# Canis lupus PSMD11, Proteasome 26S subunit, non-ATPase 11

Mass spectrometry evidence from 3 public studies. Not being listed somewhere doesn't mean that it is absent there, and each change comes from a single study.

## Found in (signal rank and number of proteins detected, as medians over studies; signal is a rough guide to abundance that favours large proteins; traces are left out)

  endothelial colony-forming cells [rank 830 of 7200 (1 study)]
  mammary tumor [rank 810 of 2000 (1 study)]

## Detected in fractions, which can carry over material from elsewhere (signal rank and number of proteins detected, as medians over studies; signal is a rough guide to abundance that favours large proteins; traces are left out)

  jejunum, mucus [rank 750 of 3500 (1 study)]
  duodenum, mucus [rank 760 of 3300 (1 study)]
  ileum, mucus [rank 760 of 3100 (1 study)]
  distal colon, mucus [rank 830 of 3600 (1 study)]
  proximal colon, mucus [rank 780 of 3200 (1 study)]